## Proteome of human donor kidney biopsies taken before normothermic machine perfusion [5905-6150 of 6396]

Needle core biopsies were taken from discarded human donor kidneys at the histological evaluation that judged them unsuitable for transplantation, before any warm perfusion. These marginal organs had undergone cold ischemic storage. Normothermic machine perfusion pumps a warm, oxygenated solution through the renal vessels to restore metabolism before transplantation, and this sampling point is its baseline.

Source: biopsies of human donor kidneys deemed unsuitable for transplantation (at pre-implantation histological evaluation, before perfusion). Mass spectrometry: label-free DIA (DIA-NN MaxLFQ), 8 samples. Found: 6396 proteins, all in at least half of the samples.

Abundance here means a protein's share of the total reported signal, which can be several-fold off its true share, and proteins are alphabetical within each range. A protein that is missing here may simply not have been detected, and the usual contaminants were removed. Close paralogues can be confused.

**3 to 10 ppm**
ABCC5 (ATP-binding cassette sub-family C member 5) [O15440]
ABCC9 (ATP-binding cassette sub-family C member 9) [O60706]
ABHD14B (Putative protein-lysine deacylase ABHD14B) [Q96IU4]
ABL2 (Tyrosine-protein kinase ABL2) [P42684]
AFM (Afamin) [P43652]
AGFG2 (Arf-GAP domain and FG repeat-containing protein 2) [O95081]
ANGPTL4 (Angiopoietin-related protein 4) [Q9BY76]
ANKLE2 (Ankyrin repeat and LEM domain-containing protein 2) [Q86XL3]
ANKRD50 (Ankyrin repeat domain-containing protein 50) [Q9ULJ7]
ANKRD52 (Serine/threonine-protein phosphatase 6 regulatory ankyrin repeat subunit C) [Q8NB46]
ANKRD54 (Ankyrin repeat domain-containing protein 54) [Q6NXT1]
APAF1 (Apoptotic protease-activating factor 1) [O14727]
ARHGAP21 (Rho GTPase-activating protein 21) [Q5T5U3]
ARL5A (ADP-ribosylation factor-like protein 5A) [Q9Y689]
AVL9 (Late secretory pathway protein AVL9 homolog) [Q8NBF6]
B3GLCT (Beta-1,3-glucosyltransferase) [Q6Y288]
B3GNT3 (N-acetyllactosaminide beta-1,3-N-acetylglucosaminyltransferase 3) [Q9Y2A9]
B9D2 (B9 domain-containing protein 2) [Q9BPU9]
BAIAP2L1 (BAR/IMD domain-containing adapter protein 2-like 1) [Q9UHR4]
BCAR3 (Breast cancer anti-estrogen resistance protein 3) [O75815]
BCLAF3 (BCLAF1 and THRAP3 family member 3) [A2AJT9]
BORCS6 (BLOC-1-related complex subunit 6) [Q96GS4]
BZW2 (eIF5-mimic protein 1) [Q9Y6E2]
C17orf75 (Protein Njmu-R1) [Q9HAS0]
C1orf226 (Uncharacterized protein C1orf226) [A1L170]
C1RL (Complement C1r subcomponent-like protein) [Q9NZP8]
CAMP (Cathelicidin antimicrobial peptide) [P49913]
CARD10 (Caspase recruitment domain-containing protein 10) [Q9BWT7]
CCM2 (Cerebral cavernous malformations 2 protein) [Q9BSQ5]
CD34 (Hematopoietic progenitor cell antigen CD34) [P28906]
CD38 (ADP-ribosyl cyclase/cyclic ADP-ribose hydrolase 1) [P28907]
CENPB (Major centromere autoantigen B) [P07199]
CENPV (Centromere protein V) [Q7Z7K6]
CEP170B (Centrosomal protein of 170 kDa protein B) [Q9Y4F5]
CFAP298 (Cilia- and flagella-associated protein 298) [P57076]
CFDP1 (Craniofacial development protein 1) [Q9UEE9]
CHD1 (Chromodomain-helicase-DNA-binding protein 1) [O14646]
CHD8 (Chromodomain-helicase-DNA-binding protein 8) [Q9HCK8]
CHPF2 (Chondroitin sulfate glucuronyltransferase) [Q9P2E5]
CIBAR1 (CBY1-interacting BAR domain-containing protein 1) [A1XBS5]
COX7B (Cytochrome c oxidase subunit 7B, mitochondrial) [P24311]
CPB1 (Carboxypeptidase B) [P15086]
CREBBP (CREB-binding protein) [Q92793]
CRK (Adapter molecule crk) [P46108]
CTHRC1 (Collagen triple helix repeat-containing protein 1) [Q96CG8]
CTIF (CBP80/20-dependent translation initiation factor) [O43310]
CWF19L1 (CWF19-like protein 1) [Q69YN2]
DIMT1 (Dimethyladenosine transferase) [Q9UNQ2]
DOCK10 (Dedicator of cytokinesis protein 10) [Q96BY6]
DSE (Dermatan-sulfate epimerase) [Q9UL01]
DTNA (Dystrobrevin alpha) [Q9Y4J8]
EEF1A2 (Elongation factor 1-alpha 2) [Q05639]
ELF3 (ETS-related transcription factor Elf-3) [P78545]
ELL (RNA polymerase II elongation factor ELL) [P55199]
EMSY (BRCA2-interacting transcriptional repressor EMSY) [Q7Z589]
ERBB4 (Receptor tyrosine-protein kinase erbB-4) [Q15303]
FAM13A (Protein FAM13A) [O94988]
FBXO6 (F-box only protein 6) [Q9NRD1]
FBXW11 (F-box/WD repeat-containing protein 11) [Q9UKB1]
FCGBP (IgGFc-binding protein) [Q9Y6R7]
FCHSD1 (F-BAR and double SH3 domains protein 1) [Q86WN1]
FGD2 (FYVE, RhoGEF and PH domain-containing protein 2) [Q7Z6J4]
FKBP8 (Peptidyl-prolyl cis-trans isomerase FKBP8) [Q14318]
FNTB (Protein farnesyltransferase subunit beta) [P49356]
FOXO1 (Forkhead box protein O1) [Q12778]
FRY (Protein furry homolog) [Q5TBA9]
FSTL1 (Follistatin-related protein 1) [Q12841]
GABPB1 (GA-binding protein subunit beta-1) [Q06547]
GALNT10 (Polypeptide N-acetylgalactosaminyltransferase 10) [Q86SR1]
GGPS1 (Geranylgeranyl pyrophosphate synthase) [O95749]
GNAI1 (Guanine nucleotide-binding protein G(i) subunit alpha-1) [P63096]
GNB5 (Guanine nucleotide-binding protein subunit beta-5) [O14775]
GPR155 (Lysosomal cholesterol signaling protein) [Q7Z3F1]
GRAMD2B (GRAM domain-containing protein 2B) [Q96HH9]
GRAP (GRB2-related adapter protein) [Q13588]
GRB10 (Growth factor receptor-bound protein 10) [Q13322]
GUCD1 (Protein GUCD1) [Q96NT3]
HAUS5 (HAUS augmin-like complex subunit 5) [O94927]
HELZ (Probable helicase with zinc finger domain) [P42694]
HK3 (Hexokinase-3) [P52790]
HLTF (Helicase-like transcription factor) [Q14527]
HMCES (Abasic site processing protein HMCES) [Q96FZ2]
HMGCR (3-hydroxy-3-methylglutaryl-coenzyme A reductase) [P04035]
HOMER1 (Homer protein homolog 1) [Q86YM7]
IFT74 (Intraflagellar transport protein 74 homolog) [Q96LB3]
IGFBP1 (Insulin-like growth factor-binding protein 1) [P08833]
IGLV5-45 (Immunoglobulin lambda variable 5-45) [A0A087WSX0]
IKBKG (NF-kappa-B essential modulator) [Q9Y6K9]
ILKAP (Integrin-linked kinase-associated serine/threonine phosphatase 2C) [Q9H0C8]
INTS5 (Integrator complex subunit 5) [Q6P9B9]
IREB2 (Iron-responsive element-binding protein 2) [P48200]
ISG15 (Ubiquitin-like protein ISG15) [P05161]
ISY1 (Pre-mRNA-splicing factor ISY1 homolog) [Q9ULR0]
JAK2 (Tyrosine-protein kinase JAK2) [O60674]
KAT7 (Histone acetyltransferase KAT7) [O95251]
KBTBD7 (Kelch repeat and BTB domain-containing protein 7) [Q8WVZ9]
KCTD3 (BTB/POZ domain-containing protein KCTD3) [Q9Y597]
KLHL36 (Kelch-like protein 36) [Q8N4N3]
LAMC2 (Laminin subunit gamma-2) [Q13753]
LAMP2 (Lysosome-associated membrane glycoprotein 2) [P13473]
LENG9 (Leukocyte receptor cluster member 9) [Q96B70]
LIMK1 (LIM domain kinase 1) [P53667]
LOXL4 (Lysyl oxidase homolog 4) [Q96JB6]
LRSAM1 (E3 ubiquitin-protein ligase LRSAM1) [Q6UWE0]
LYSMD2 (LysM and putative peptidoglycan-binding domain-containing protein 2) [Q8IV50]
MACROD2 (ADP-ribose glycohydrolase MACROD2) [A1Z1Q3]
MAK16 (Protein MAK16 homolog) [Q9BXY0]
MAP2K7 (Dual specificity mitogen-activated protein kinase kinase 7) [O14733]
MAP3K21 (Mitogen-activated protein kinase kinase kinase 21) [Q5TCX8]
MAP3K7 (Mitogen-activated protein kinase kinase kinase 7) [O43318]
MBL2 (Mannose-binding protein C) [P11226]
MBOAT2 (Membrane-bound glycerophospholipid O-acyltransferase 2) [Q6ZWT7]
MECOM (Histone-lysine N-methyltransferase MECOM) [Q03112]
MED22 (Mediator of RNA polymerase II transcription subunit 22) [Q15528]
METTL13 (eEF1A lysine and N-terminal methyltransferase) [Q8N6R0]
MICAL2 ([F-actin]-monooxygenase MICAL2) [O94851]
MINDY2 (Ubiquitin carboxyl-terminal hydrolase MINDY-2) [Q8NBR6]
MMP3 (Stromelysin-1) [P08254]
MMP9 (Matrix metalloproteinase-9) [P14780]
MPZL2 (Myelin protein zero-like protein 2) [O60487]
MRPL24 (Large ribosomal subunit protein uL24m) [Q96A35]
MSANTD2 (Myb/SANT-like DNA-binding domain-containing protein 2) [Q6P1R3]
MSH3 (DNA mismatch repair protein Msh3) [P20585]
MTA3 (Metastasis-associated protein MTA3) [Q9BTC8]
MTERF3 (Transcription termination factor 3, mitochondrial) [Q96E29]
MXRA5 (Matrix-remodeling-associated protein 5) [Q9NR99]
MYL4 (Myosin light chain 4) [P12829]
MYO1G (Unconventional myosin-Ig) [B0I1T2]
NCOR2 (Nuclear receptor corepressor 2) [Q9Y618]
NECAP2 (Adaptin ear-binding coat-associated protein 2) [Q9NVZ3]
NEDD9 (Enhancer of filamentation 1) [Q14511]
NFYC (Nuclear transcription factor Y subunit gamma) [Q13952]
NHERF4 (Na(+)/H(+) exchange regulatory cofactor NHE-RF4) [Q86UT5]
NMRAL1 (NmrA-like family domain-containing protein 1) [Q9HBL8]
NOC3L (Nucleolar complex protein 3 homolog) [Q8WTT2]
NOL10 (Nucleolar protein 10) [Q9BSC4]
NOL3 (Nucleolar protein 3) [O60936]
NOTCH1 (Neurogenic locus notch homolog protein 1) [P46531]
NPY1R (Neuropeptide Y receptor type 1) [P25929]
NR2C2AP (Nuclear receptor 2C2-associated protein) [Q86WQ0]
NT5C3B (7-methylguanosine phosphate-specific 5'-nucleotidase) [Q969T7]
NXN (Nucleoredoxin) [Q6DKJ4]
ORAI1 (Calcium release-activated calcium channel protein 1) [Q96D31]
ORC2 (Origin recognition complex subunit 2) [Q13416]
OSBPL5 (Oxysterol-binding protein-related protein 5) [Q9H0X9]
OXR1 (Oxidation resistance protein 1) [Q8N573]
PARG (Poly(ADP-ribose) glycohydrolase) [Q86W56]
PDCD2 (Programmed cell death protein 2) [Q16342]
PDLIM3 (PDZ and LIM domain protein 3) [Q53GG5]
PDP2 ([Pyruvate dehydrogenase [acetyl-transferring]]-phosphatase 2, mitochondrial) [Q9P2J9]
PGK2 (Phosphoglycerate kinase 2) [P07205]
PHF1 (PHD finger protein 1) [O43189]
PIGW (Glucosaminyl-phosphatidylinositol-acyltransferase PIGW) [Q7Z7B1]
PIK3C2B (Phosphatidylinositol 4-phosphate 3-kinase C2 domain-containing subunit beta) [O00750]
PLCD3 (1-phosphatidylinositol 4,5-bisphosphate phosphodiesterase delta-3) [Q8N3E9]
PLIN4 (Perilipin-4) [Q96Q06]
PLXNA2 (Plexin-A2) [O75051]
POC5 (Centrosomal protein POC5) [Q8NA72]
POLR2J (DNA-directed RNA polymerase II subunit RPB11-a) [P52435]
PPIP5K2 (Inositol hexakisphosphate and diphosphoinositol-pentakisphosphate kinase 2) [O43314]
PPM1L (Protein phosphatase 1L) [Q5SGD2]
PPP1R13B (Apoptosis-stimulating of p53 protein 1) [Q96KQ4]
PPP1R16A (Protein phosphatase 1 regulatory subunit 16A) [Q96I34]
PPP1R18 (Phostensin) [Q6NYC8]
PPP3CB (Serine/threonine-protein phosphatase 2B catalytic subunit beta isoform) [P16298]
PRPF18 (Pre-mRNA-splicing factor 18) [Q99633]
PSMB1 (Proteasome subunit beta type-1) [P20618]
PTEN (Phosphatidylinositol 3,4,5-trisphosphate 3-phosphatase and dual-specificity protein phosphatase PTEN) [P60484]
PTRH2 (Peptidyl-tRNA hydrolase 2, mitochondrial) [Q9Y3E5]
RASGRP2 (RAS guanyl-releasing protein 2) [Q7LDG7]
RASSF6 (Ras association domain-containing protein 6) [Q6ZTQ3]
RBM45 (RNA-binding protein 45) [Q8IUH3]
RBM6 (RNA-binding protein 6) [P78332]
RBPJ (Recombining binding protein suppressor of hairless) [Q06330]
RFX5 (DNA-binding protein RFX5) [P48382]
RGS19 (Regulator of G-protein signaling 19) [P49795]
RIOK2 (Serine/threonine-protein kinase RIO2) [Q9BVS4]
RNF113A (E3 ubiquitin-protein ligase RNF113A) [O15541]
RPS6KC1 (Ribosomal protein S6 kinase delta-1) [Q96S38]
RRAD (GTP-binding protein RAD) [P55042]
RRM1 (Ribonucleoside-diphosphate reductase large subunit) [P23921]
RRP8 (Ribosomal RNA-processing protein 8) [O43159]
S100A6 (Protein S100-A6) [P06703]
SAMD9L (Sterile alpha motif domain-containing protein 9-like) [Q8IVG5]
SARM1 (NAD(+) hydrolase SARM1) [Q6SZW1]
SERPINA7 (Thyroxine-binding globulin) [P05543]
SFXN4 (Sideroflexin-4) [Q6P4A7]
SIN3B (Paired amphipathic helix protein Sin3b) [O75182]
SLC25A16 (Solute carrier family 25 member 16) [P16260]
SMC4 (Structural maintenance of chromosomes protein 4) [Q9NTJ3]
SMG7 (Nonsense-mediated mRNA decay factor SMG7) [Q92540]
SMPD2 (Sphingomyelin phosphodiesterase 2) [O60906]
SNX21 (Sorting nexin-21) [Q969T3]
SPATA13 (Spermatogenesis-associated protein 13) [Q96N96]
SQLE (Squalene monooxygenase) [Q14534]
SRP19 (Signal recognition particle 19 kDa protein) [P09132]
SRPK2 (SRSF protein kinase 2) [P78362]
STIM2 (Stromal interaction molecule 2) [Q9P246]
SUCO (SUN domain-containing ossification factor) [Q9UBS9]
SUGCT (Succinyl-CoA:glutarate CoA-transferase) [Q9HAC7]
SYNJ2 (Synaptojanin-2) [O15056]
TANGO6 (Transport and Golgi organization protein 6 homolog) [Q9C0B7]
TBC1D10B (TBC1 domain family member 10B) [Q4KMP7]
TCN2 (Transcobalamin-2) [P20062]
TDRD3 (Tudor domain-containing protein 3) [Q9H7E2]
TELO2 (Telomere length regulation protein TEL2 homolog) [Q9Y4R8]
TIGAR (Fructose-2,6-bisphosphatase TIGAR) [Q9NQ88]
TMC4 (Voltage-gated chloride channel TMC4) [Q7Z404]
TMEM104 (Transmembrane protein 104) [Q8NE00]
TPP1 (Tripeptidyl-peptidase 1) [O14773]
TPRN (Taperin) [Q4KMQ1]
TPST2 (Protein-tyrosine sulfotransferase 2) [O60704]
TRAF4 (TNF receptor-associated factor 4) [Q9BUZ4]
TRAF7 (E3 ubiquitin-protein ligase TRAF7) [Q6Q0C0]
TRAPPC5 (Trafficking protein particle complex subunit 5) [Q8IUR0]
TSPAN4 (Tetraspanin-4) [O14817]
TUFT1 (Tuftelin) [Q9NNX1]
TWF2 (Twinfilin-2) [Q6IBS0]
TXNDC11 (Thioredoxin domain-containing protein 11) [Q6PKC3]
UBE2I (SUMO-conjugating enzyme UBC9) [P63279]
UBE2R2 (Ubiquitin-conjugating enzyme E2 R2) [Q712K3]
URB1 (Nucleolar pre-ribosomal-associated protein 1) [O60287]
USP13 (Ubiquitin carboxyl-terminal hydrolase 13) [Q92995]
USP30 (Ubiquitin carboxyl-terminal hydrolase 30) [Q70CQ3]
UTP11 (Probable U3 small nucleolar RNA-associated protein 11) [Q9Y3A2]
UXS1 (UDP-glucuronic acid decarboxylase 1) [Q8NBZ7]
VAV3 (Guanine nucleotide exchange factor VAV3) [Q9UKW4]
VPS13B (Intermembrane lipid transfer protein VPS13B) [Q7Z7G8]
VPS37B (Vacuolar protein sorting-associated protein 37B) [Q9H9H4]
VRK1 (Serine/threonine-protein kinase VRK1) [Q99986]
VRK2 (Serine/threonine-protein kinase VRK2) [Q86Y07]
VRK3 (Serine/threonine-protein kinase VRK3) [Q8IV63]
VWA2 (von Willebrand factor A domain-containing protein 2) [Q5GFL6]
WASF1 (Actin-binding protein WASF1) [Q92558]
WDFY4 (WD repeat- and FYVE domain-containing protein 4) [Q6ZS81]
WDR74 (WD repeat-containing protein 74) [Q6RFH5]
XPR1 (Solute carrier family 53 member 1) [Q9UBH6]
XRCC1 (DNA repair protein XRCC1) [P18887]
YDJC (Carbohydrate deacetylase) [A8MPS7]
ZBTB11 (Zinc finger and BTB domain-containing protein 11) [O95625]
ZKSCAN1 (Zinc finger protein with KRAB and SCAN domains 1) [P17029]
ZMYND11 (Zinc finger MYND domain-containing protein 11) [Q15326]
ZNF318 (Zinc finger protein 318) [Q5VUA4]
ZNF428 (Zinc finger protein 428) [Q96B54]
ZNF618 (Zinc finger protein 618) [Q5T7W0]
ZNF652 (Zinc finger protein 652) [Q9Y2D9]